## Polar metabolites in raw yellow onion bulbs (Allium cepa)

Yellow onions from grocery stores were peeled as usually eaten, chopped, freeze-dried and powdered. Water-soluble compounds were analysed by reversed-phase liquid chromatography–mass spectrometry in positive ion mode. Onions build their pungent flavour from sulfur-containing cysteine derivatives, which are stored in part as gamma-glutamyl peptides.

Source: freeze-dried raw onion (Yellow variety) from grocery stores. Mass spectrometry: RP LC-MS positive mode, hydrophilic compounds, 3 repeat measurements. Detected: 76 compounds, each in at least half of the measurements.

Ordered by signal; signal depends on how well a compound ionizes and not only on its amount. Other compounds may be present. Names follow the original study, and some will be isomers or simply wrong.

| Rank | Compound | Seen in |
| --- | --- | --- |
| 1 | Arginine | 3/3 |
| 2 | Glutamine | 3/3 |
| 3 | gamma-Glutamylphenylalanine | 3/3 |
| 4 | Asparagine | 3/3 |
| 5 | Leucine | 3/3 |
| 6 | Lysine | 3/3 |
| 7 | Tryptophan | 3/3 |
| 8 | Choline | 3/3 |
| 9 | Tyrosine | 3/3 |
| 10 | gamma-Glutamylisoleucine (tentative) | 3/3 |
| 11 | S-Methylcysteine sulfoxide | 3/3 |
| 12 | Phenylalanine | 3/3 |
| 13 | Isoleucine | 3/3 |
| 14 | Proline | 3/3 |
| 15 | Valine | 3/3 |
| 16 | Alanine | 3/3 |
| 17 | Threonine | 3/3 |
| 18 | Aspartic acid | 3/3 |
| 19 | Trigonelline | 3/3 |
| 20 | Serine | 3/3 |
| 21 | gamma-Glutamylmethionine | 3/3 |
| 22 | Phosphate | 3/3 |
| 23 | gamma-Glutamylvaline | 3/3 |
| 24 | gamma-Glutamylleucine | 3/3 |
| 25 | Methionine | 3/3 |
| 26 | Citrulline | 3/3 |
| 27 | N-Monomethylarginine | 3/3 |
| 28 | Glycerophosphocholine | 3/3 |
| 29 | Ornithine | 3/3 |
| 30 | Adenosine | 3/3 |
| 31 | gamma-Glutamylhistidine | 3/3 |
| 32 | Glycine | 3/3 |
| 33 | gamma-Glutamyltryptophan | 3/3 |
| 34 | N6,N6,N6-Trimethyllysine | 3/3 |
| 35 | N-Acetylglucosamine or N-Acetylgalactosamine | 3/3 |
| 36 | Hydroxyproline | 3/3 |
| 37 | beta-Alanine | 3/3 |
| 38 | S-Methylcysteine | 3/3 |
| 39 | 3-S-Cysteinyl-2-methylpropanoic acid (tentative) | 3/3 |
| 40 | Deoxycarnitine | 3/3 |
| 41 | Methionine sulfoxide | 3/3 |
| 42 | Nicotinamide riboside | 3/3 |
| 43 | Glutamic acid gamma-methyl ester | 3/3 |
| 44 | gamma-Glutamyltyrosine | 3/3 |
| 45 | N6-Methyllysine | 3/3 |
| 46 | Pyridoxamine | 3/3 |
| 47 | gamma-Glutamylalanine | 3/3 |
| 48 | 3-Methoxytyramine | 3/3 |
| 49 | N,N,N-Trimethyl-alanylproline betaine | 3/3 |
| 50 | Tyramine | 3/3 |
| 51 | 1-Methyladenine | 3/3 |
| 52 | Glycerophosphoethanolamine | 3/3 |
| 53 | 4-Guanidinobutanoic acid | 3/3 |
| 54 | Pyridoxine | 3/3 |
| 55 | Methionine sulfone | 3/3 |
| 56 | Ergothioneine | 3/3 |
| 57 | Glycerol 3-phosphate | 3/3 |
| 58 | Thiamine | 3/3 |
| 59 | gamma-Glutamylcysteine | 3/3 |
| 60 | Pyridoxal | 3/3 |
| 61 | Putrescine | 3/3 |
| 62 | Kynurenine | 3/3 |
| 63 | beta-Guanidinopropionic acid | 3/3 |
| 64 | Carboxyethyl-GABA | 3/3 |
| 65 | Oxindolylalanine | 3/3 |
| 66 | 2'-Deoxyadenosine | 3/3 |
| 67 | 5'-Methylthioadenosine | 3/3 |
| 68 | 2-Pyrrolidinone | 3/3 |
| 69 | N-Acetylserine | 2/3 |
| 70 | Spermidine | 3/3 |
| 71 | Dimethylethanolamine | 3/3 |
| 72 | N-Acetylmethionine sulfoxide | 3/3 |
| 73 | Glycerophosphoserine (tentative) | 2/3 |
| 74 | Valylleucine | 3/3 |
| 75 | Sedoheptulose 7-phosphate | 2/3 |
| 76 | 2-Aminoheptanoic acid | 2/3 |

Arginine ranks first, and many gamma-glutamyl dipeptides appear, including gamma-glutamylphenylalanine and gamma-glutamylisoleucine. S-methylcysteine sulfoxide (methiin) and S-methylcysteine are among the sulfur compounds typical of Allium species.